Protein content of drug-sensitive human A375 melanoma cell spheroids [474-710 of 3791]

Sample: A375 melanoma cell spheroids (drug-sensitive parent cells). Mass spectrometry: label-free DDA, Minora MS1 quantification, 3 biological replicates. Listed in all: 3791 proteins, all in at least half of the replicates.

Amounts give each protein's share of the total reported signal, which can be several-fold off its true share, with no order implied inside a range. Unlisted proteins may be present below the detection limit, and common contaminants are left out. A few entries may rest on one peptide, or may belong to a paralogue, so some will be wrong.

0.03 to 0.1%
{"gene name": "ANKRD18A", "protein": "Ankyrin repeat domain-containing protein 18A"}
{"gene name": "ANXA6", "protein": "Annexin A6"}
{"gene name": "APEX1", "protein": "DNA repair nuclease/redox regulator APEX1"}
{"gene name": "CAD", "protein": "Multifunctional protein CAD"}
{"gene name": "CAPG", "protein": "Macrophage-capping protein"}
{"gene name": "CLIC4", "protein": "Chloride intracellular channel protein 4"}
{"gene name": "CNBP", "protein": "CCHC-type zinc finger nucleic acid binding protein"}
{"gene name": "DCTN1", "protein": "Dynactin subunit 1"}
{"gene name": "DDB1", "protein": "DNA damage-binding protein 1"}
{"gene name": "DNM1L", "protein": "Dynamin-1-like protein"}
{"gene name": "ECHS1", "protein": "Enoyl-CoA hydratase, mitochondrial"}
{"gene name": "EIF3D", "protein": "Eukaryotic translation initiation factor 3 subunit D"}
{"gene name": "EIF4A3", "protein": "Eukaryotic initiation factor 4A-III"}
{"gene name": "ETF1", "protein": "Eukaryotic peptide chain release factor subunit 1"}
{"gene name": "ETFB", "protein": "Electron transfer flavoprotein subunit beta"}
{"gene name": "FEN1", "protein": "Flap endonuclease 1"}
{"gene name": "FLOT2", "protein": "Flotillin-2"}
{"gene name": "FRG1", "protein": "Protein FRG1"}
{"gene name": "GARS1", "protein": "Glycine--tRNA ligase"}
{"gene name": "GPD2", "protein": "Glycerol-3-phosphate dehydrogenase, mitochondrial"}
{"gene name": "KDELR3", "protein": "ER lumen protein-retaining receptor 3"}
{"gene name": "KHSRP", "protein": "Far upstream element-binding protein 2"}
{"gene name": "MARS1", "protein": "Methionine--tRNA ligase, cytoplasmic"}
{"gene name": "NDUFS1", "protein": "NADH-ubiquinone oxidoreductase 75 kDa subunit, mitochondrial"}
{"gene name": "NUDC", "protein": "Nuclear migration protein nudC"}
{"gene name": "PDHB", "protein": "Pyruvate dehydrogenase E1 component subunit beta, mitochondrial"}
{"gene name": "PELP1", "protein": "Proline-, glutamic acid- and leucine-rich protein 1"}
{"gene name": "PPP2R1A", "protein": "Serine/threonine-protein phosphatase 2A 65 kDa regulatory subunit A alpha isoform"}
{"gene name": "PPP2R2A", "protein": "Serine/threonine-protein phosphatase 2A 55 kDa regulatory subunit B alpha isoform"}
{"gene name": "PRDX4", "protein": "Peroxiredoxin-4"}
{"gene name": "PSMA6", "protein": "Proteasome subunit alpha type-6"}
{"gene name": "PSMB5", "protein": "Proteasome subunit beta type-5"}
{"gene name": "PSMC2", "protein": "26S proteasome regulatory subunit 7"}
{"gene name": "PSMC3", "protein": "26S proteasome regulatory subunit 6A"}
{"gene name": "PSMC5", "protein": "26S proteasome regulatory subunit 8"}
{"gene name": "PSMD2", "protein": "26S proteasome non-ATPase regulatory subunit 2"}
{"gene name": "PTGES3", "protein": "Prostaglandin E synthase 3"}
{"gene name": "RAB5C", "protein": "Ras-related protein Rab-5C"}
{"gene name": "RANBP1", "protein": "Ran-specific GTPase-activating protein"}
{"gene name": "RECQL", "protein": "ATP-dependent DNA helicase Q1"}
{"gene name": "RHOA", "protein": "Transforming protein RhoA"}
{"gene name": "RPL34", "protein": "Large ribosomal subunit protein eL34"}
{"gene name": "SCAMP1", "protein": "Secretory carrier-associated membrane protein"}
{"gene name": "SEC22B", "protein": "Vesicle-trafficking protein SEC22b"}
{"gene name": "SEC31A", "protein": "Protein transport protein Sec31A"}
{"gene name": "SERPINA3", "protein": "Alpha-1-antichymotrypsin"}
{"gene name": "SLC25A13", "protein": "Electrogenic aspartate/glutamate antiporter SLC25A13, mitochondrial"}
{"gene name": "SNX1", "protein": "Sorting nexin-1"}
{"gene name": "SOD1", "protein": "Superoxide dismutase [Cu-Zn]"}
{"gene name": "SSBP1", "protein": "Single-stranded DNA-binding protein, mitochondrial"}
{"gene name": "ST13", "protein": "Hsc70-interacting protein"}
{"gene name": "STOML2", "protein": "Stomatin-like protein 2, mitochondrial"}
{"gene name": "STRAP", "protein": "Serine-threonine kinase receptor-associated protein"}
{"gene name": "SUB1", "protein": "Activated RNA polymerase II transcriptional coactivator p15"}
{"gene name": "TALDO1", "protein": "Transaldolase"}
{"gene name": "TFRC", "protein": "Transferrin receptor protein 1"}
{"gene name": "TMED7-TICAM2", "protein": "Protein TMED7-TICAM2"}
{"gene name": "TOR1AIP1", "protein": "Torsin-1A-interacting protein 1"}
{"gene name": "TPM4", "protein": "Tropomyosin alpha-4 chain"}
{"gene name": "TUBB6", "protein": "Tubulin beta-6 chain"}
{"gene name": "UBE2N", "protein": "Ubiquitin-conjugating enzyme E2 N"}
{"gene name": "UQCRC2", "protein": "Cytochrome b-c1 complex subunit 2, mitochondrial"}
{"gene name": "VAT1", "protein": "Synaptic vesicle membrane protein VAT-1 homolog"}

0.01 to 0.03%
{"symbol": "ACAT1", "protein": "Acetyl-CoA acetyltransferase, mitochondrial"}
{"symbol": "ACO2", "protein": "Aconitate hydratase, mitochondrial"}
{"symbol": "ACTR1A", "protein": "Alpha-centractin"}
{"symbol": "ACTR2", "protein": "Actin-related protein 2"}
{"symbol": "ADAR", "protein": "Double-stranded RNA-specific adenosine deaminase"}
{"symbol": "ADD1", "protein": "Alpha-adducin"}
{"symbol": "ALDH7A1", "protein": "Alpha-aminoadipic semialdehyde dehydrogenase"}
{"symbol": "ALYREF", "protein": "THO complex subunit 4"}
{"symbol": "ANP32A", "protein": "Acidic leucine-rich nuclear phosphoprotein 32 family member A"}
{"symbol": "ANXA11", "protein": "Annexin A11"}
{"symbol": "ANXA4", "protein": "Annexin A4"}
{"symbol": "ARCN1", "protein": "Coatomer subunit delta"}
{"symbol": "ARHGAP1", "protein": "Rho GTPase-activating protein 1"}
{"symbol": "ATAD3A", "protein": "ATPase family AAA domain-containing protein 3A"}
{"symbol": "ATL3", "protein": "Atlastin-3"}
{"symbol": "ATP13A1", "protein": "Endoplasmic reticulum transmembrane helix translocase"}
{"symbol": "ATP2B4", "protein": "Plasma membrane calcium-transporting ATPase 4"}
{"symbol": "ATP5PB", "protein": "ATP synthase peripheral stalk subunit b, mitochondrial"}
{"symbol": "ATP6V1B2", "protein": "V-type proton ATPase subunit B, brain isoform"}
{"symbol": "B3GAT3", "protein": "Galactosylgalactosylxylosylprotein 3-beta-glucuronosyltransferase"}
{"symbol": "BTF3", "protein": "Transcription factor BTF3"}
{"symbol": "BUB3", "protein": "Mitotic checkpoint protein BUB3"}
{"symbol": "CAPN2", "protein": "Calpain-2 catalytic subunit"}
{"symbol": "CAPRIN1", "protein": "Caprin-1"}
{"symbol": "CCAR2", "protein": "Cell cycle and apoptosis regulator protein 2"}
{"symbol": "CD44", "protein": "CD44 antigen"}
{"symbol": "CHD4", "protein": "Chromodomain-helicase-DNA-binding protein 4"}
{"symbol": "CNP", "protein": "2',3'-cyclic-nucleotide 3'-phosphodiesterase"}
{"symbol": "COX4I1", "protein": "Cytochrome c oxidase subunit 4 isoform 1, mitochondrial"}
{"symbol": "CPNE3", "protein": "Copine-3"}
{"symbol": "CSNK2A1", "protein": "Casein kinase II subunit alpha"}
{"symbol": "CTSZ", "protein": "Cathepsin Z"}
{"symbol": "CTTN", "protein": "Src substrate cortactin"}
{"symbol": "CYB5R3", "protein": "NADH-cytochrome b5 reductase 3"}
{"symbol": "DCPS", "protein": "m7GpppX diphosphatase"}
{"symbol": "DDX39B", "protein": "Spliceosome RNA helicase DDX39B"}
{"symbol": "DDX46", "protein": "Probable ATP-dependent RNA helicase DDX46"}
{"symbol": "DKC1", "protein": "H/ACA ribonucleoprotein complex subunit DKC1"}
{"symbol": "DNAJA1", "protein": "DnaJ homolog subfamily A member 1"}
{"symbol": "DNM2", "protein": "Dynamin-2"}
{"symbol": "ECI1", "protein": "Enoyl-CoA delta isomerase 1, mitochondrial"}
{"symbol": "EEF1B2", "protein": "Elongation factor 1-beta"}
{"symbol": "EIF2S3", "protein": "Eukaryotic translation initiation factor 2 subunit 3"}
{"symbol": "EIF3E", "protein": "Eukaryotic translation initiation factor 3 subunit E"}
{"symbol": "EIF3L", "protein": "Eukaryotic translation initiation factor 3 subunit L"}
{"symbol": "EIF3M", "protein": "Eukaryotic translation initiation factor 3 subunit M"}
{"symbol": "EIF4G1", "protein": "Eukaryotic translation initiation factor 4 gamma 1"}
{"symbol": "EPHX1", "protein": "Epoxide hydrolase 1"}
{"symbol": "ERAP1", "protein": "Endoplasmic reticulum aminopeptidase 1"}
{"symbol": "ERP29", "protein": "Endoplasmic reticulum resident protein 29"}
{"symbol": "ERP44", "protein": "Endoplasmic reticulum resident protein 44"}
{"symbol": "FABP5", "protein": "Fatty acid-binding protein 5"}
{"symbol": "FAT4", "protein": "Protocadherin Fat 4"}
{"symbol": "FLNB", "protein": "Filamin-B"}
{"symbol": "FTSJ3", "protein": "pre-rRNA 2'-O-ribose RNA methyltransferase FTSJ3"}
{"symbol": "FUBP1", "protein": "Far upstream element-binding protein 1"}
{"symbol": "FUCA1", "protein": "Tissue alpha-L-fucosidase"}
{"symbol": "GALNT2", "protein": "Polypeptide N-acetylgalactosaminyltransferase 2"}
{"symbol": "GBA1", "protein": "Lysosomal acid glucosylceramidase"}
{"symbol": "GBP1", "protein": "Guanylate-binding protein 1"}
{"symbol": "GLO1", "protein": "Lactoylglutathione lyase"}
{"symbol": "GMPS", "protein": "GMP synthase [glutamine-hydrolyzing]"}
{"symbol": "GNPDA1", "protein": "Glucosamine-6-phosphate deaminase 1"}
{"symbol": "GNS", "protein": "N-acetylglucosamine-6-sulfatase"}
{"symbol": "GSS", "protein": "Glutathione synthetase"}
{"symbol": "HDAC1", "protein": "Histone deacetylase 1"}
{"symbol": "HK2", "protein": "Hexokinase-2"}
{"symbol": "HLA-A", "protein": "HLA class I histocompatibility antigen, A alpha chain"}
{"symbol": "HM13", "protein": "Signal peptide peptidase"}
{"symbol": "HMGB3", "protein": "High mobility group protein B3"}
{"symbol": "HNRNPA0", "protein": "Heterogeneous nuclear ribonucleoprotein A0"}
{"symbol": "HPRT1", "protein": "Hypoxanthine-guanine phosphoribosyltransferase"}
{"symbol": "HSD17B4", "protein": "Peroxisomal multifunctional enzyme type 2"}
{"symbol": "IFI16", "protein": "Gamma-interferon-inducible protein 16"}
{"symbol": "IGF2BP1", "protein": "Insulin-like growth factor 2 mRNA-binding protein 1"}
{"symbol": "ITGA3", "protein": "Integrin alpha-3"}
{"symbol": "ITGB1", "protein": "Integrin beta-1"}
{"symbol": "KTN1", "protein": "Kinectin"}
{"symbol": "LETM1", "protein": "Mitochondrial proton/calcium exchanger protein"}
{"symbol": "LGALS1", "protein": "Galectin-1"}
{"symbol": "LGALS3BP", "protein": "Galectin-3-binding protein"}
{"symbol": "LMAN1", "protein": "Protein ERGIC-53"}
{"symbol": "LMNB2", "protein": "Lamin-B2"}
{"symbol": "LRP1", "protein": "Prolow-density lipoprotein receptor-related protein 1"}
{"symbol": "MAN2B1", "protein": "Lysosomal alpha-mannosidase"}
{"symbol": "MANF", "protein": "Mesencephalic astrocyte-derived neurotrophic factor"}
{"symbol": "MAT2A", "protein": "S-adenosylmethionine synthase isoform type-2"}
{"symbol": "MCCC2", "protein": "Methylcrotonoyl-CoA carboxylase beta chain, mitochondrial"}
{"symbol": "MIF", "protein": "Macrophage migration inhibitory factor"}
{"symbol": "MME", "protein": "Neprilysin"}
{"symbol": "MOGS", "protein": "Mannosyl-oligosaccharide glucosidase"}
{"symbol": "MT-CO2", "protein": "Cytochrome c oxidase subunit 2"}
{"symbol": "MTCH2", "protein": "Mitochondrial carrier homolog 2"}
{"symbol": "MTDH", "protein": "Protein LYRIC"}
{"symbol": "MYL12B", "protein": "Myosin regulatory light chain 12B"}
{"symbol": "MYO1C", "protein": "Unconventional myosin-Ic"}
{"symbol": "NCBP1", "protein": "Nuclear cap-binding protein subunit 1"}
{"symbol": "NIBAN2", "protein": "Protein Niban 2"}
{"symbol": "NIPSNAP1", "protein": "Protein NipSnap homolog 1"}
{"symbol": "NUDT21", "protein": "Cleavage and polyadenylation specificity factor subunit 5"}
{"symbol": "NUP155", "protein": "Nuclear pore complex protein Nup155"}
{"symbol": "OGDH", "protein": "2-oxoglutarate dehydrogenase complex component E1"}
{"symbol": "OLA1", "protein": "Obg-like ATPase 1"}
{"symbol": "OXCT1", "protein": "Succinyl-CoA:3-ketoacid coenzyme A transferase 1, mitochondrial"}
{"symbol": "P4HA1", "protein": "Prolyl 4-hydroxylase subunit alpha-1"}
{"symbol": "PCMT1", "protein": "Protein-L-isoaspartate(D-aspartate) O-methyltransferase"}
{"symbol": "PCYOX1", "protein": "Prenylcysteine oxidase 1"}
{"symbol": "PFAS", "protein": "Phosphoribosylformylglycinamidine synthase"}
{"symbol": "PFKM", "protein": "ATP-dependent 6-phosphofructokinase, muscle type"}
{"symbol": "PPP2CA", "protein": "Serine/threonine-protein phosphatase 2A catalytic subunit alpha isoform"}
{"symbol": "PRKAR1A", "protein": "cAMP-dependent protein kinase type I-alpha regulatory subunit"}
{"symbol": "PRPS1", "protein": "Ribose-phosphate pyrophosphokinase 1"}
{"symbol": "PSMA2", "protein": "Proteasome subunit alpha type-2"}
{"symbol": "PSMA3", "protein": "Proteasome subunit alpha type-3"}
{"symbol": "PSMB1", "protein": "Proteasome subunit beta type-1"}
{"symbol": "PSMC4", "protein": "26S proteasome regulatory subunit 6B"}
{"symbol": "PSMC6", "protein": "26S proteasome regulatory subunit 10B"}
{"symbol": "PSMD12", "protein": "26S proteasome non-ATPase regulatory subunit 12"}
{"symbol": "PSMD13", "protein": "26S proteasome non-ATPase regulatory subunit 13"}
{"symbol": "PSMD6", "protein": "26S proteasome non-ATPase regulatory subunit 6"}
{"symbol": "PUF60", "protein": "Poly(U)-binding-splicing factor PUF60"}
{"symbol": "QDPR", "protein": "Dihydropteridine reductase"}
{"symbol": "RAB11B", "protein": "Ras-related protein Rab-11B"}
{"symbol": "RAC1", "protein": "Ras-related C3 botulinum toxin substrate 1"}
{"symbol": "RANGAP1", "protein": "Ran GTPase-activating protein 1"}
{"symbol": "RBBP4", "protein": "Histone-binding protein RBBP4"}
{"symbol": "RPL28", "protein": "60S ribosomal protein L28"}
{"symbol": "RPL29", "protein": "60S ribosomal protein L29"}
{"symbol": "RPL37A", "protein": "Large ribosomal subunit protein eL43"}
{"symbol": "RPRD1B", "protein": "Regulation of nuclear pre-mRNA domain-containing protein 1B"}
{"symbol": "RPS15A", "protein": "Small ribosomal subunit protein uS8"}
{"symbol": "RPS23", "protein": "Small ribosomal subunit protein uS12"}
{"symbol": "RPS29", "protein": "Small ribosomal subunit protein uS14"}
{"symbol": "RRP12", "protein": "RRP12-like protein"}
{"symbol": "RSL1D1", "protein": "Ribosomal L1 domain-containing protein 1"}
{"symbol": "SAMM50", "protein": "Sorting and assembly machinery component 50 homolog"}
{"symbol": "SCAMP3", "protein": "Secretory carrier-associated membrane protein 3"}
{"symbol": "SCCPDH", "protein": "Saccharopine dehydrogenase-like oxidoreductase"}
{"symbol": "SEC61A1", "protein": "Protein transport protein Sec61 subunit alpha isoform 1"}
{"symbol": "SEPTIN2", "protein": "Septin-2"}
{"symbol": "SF1", "protein": "Splicing factor 1"}
{"symbol": "SFXN3", "protein": "Sidoreflexin"}
{"symbol": "SI", "protein": "Sucrase-isomaltase, intestinal"}
{"symbol": "SNRPB", "protein": "Small nuclear ribonucleoprotein-associated proteins B and B'"}
{"symbol": "SNRPD1", "protein": "Small nuclear ribonucleoprotein Sm D1"}
{"symbol": "SNRPD3", "protein": "Small nuclear ribonucleoprotein Sm D3"}
{"symbol": "SNRPE", "protein": "Small nuclear ribonucleoprotein E"}
{"symbol": "SNU13", "protein": "Ribonucloprotein"}
{"symbol": "SRM", "protein": "Spermidine synthase"}
{"symbol": "SRP14", "protein": "Signal recognition particle 14 kDa protein"}
{"symbol": "SRSF6", "protein": "Serine/arginine-rich splicing factor 6"}
{"symbol": "SRSF9", "protein": "Serine/arginine-rich splicing factor 9"}
{"symbol": "SSR4", "protein": "Translocon-associated protein subunit delta"}
{"symbol": "SSRP1", "protein": "FACT complex subunit SSRP1"}
{"symbol": "SUCLG2", "protein": "Succinate--CoA ligase [GDP-forming] subunit beta, mitochondrial"}
{"symbol": "TARDBP", "protein": "TAR DNA-binding protein 43"}
{"symbol": "TIMP1", "protein": "Metalloproteinase inhibitor 1"}
{"symbol": "TMED10", "protein": "Transmembrane emp24 domain-containing protein 10"}
{"symbol": "TMEM33", "protein": "Transmembrane protein 33"}
{"symbol": "TMPO", "protein": "Lamina-associated polypeptide 2, isoform alpha"}
{"symbol": "TNPO1", "protein": "Transportin-1"}
{"symbol": "TOMM40", "protein": "Mitochondrial import receptor subunit TOM40 homolog"}
{"symbol": "TOMM70", "protein": "Mitochondrial import receptor subunit TOM70"}
{"symbol": "TPR", "protein": "Nucleoprotein TPR"}
{"symbol": "TPT1", "protein": "Translationally-controlled tumor protein"}
{"symbol": "TRAP1", "protein": "Heat shock protein 75 kDa, mitochondrial"}
{"symbol": "TRPV2", "protein": "Transient receptor potential cation channel subfamily V member 2"}
{"symbol": "TUBB2A", "protein": "Tubulin beta-2A chain"}
{"symbol": "TWF2", "protein": "Twinfilin-2"}
{"symbol": "UGDH", "protein": "UDP-glucose 6-dehydrogenase"}
{"symbol": "UQCRC1", "protein": "Cytochrome b-c1 complex subunit 1, mitochondrial"}
{"symbol": "USP5", "protein": "Ubiquitin carboxyl-terminal hydrolase 5"}
{"symbol": "VDAC3", "protein": "Non-selective voltage-gated ion channel VDAC3"}
{"symbol": "YARS1", "protein": "Tyrosine--tRNA ligase, cytoplasmic"}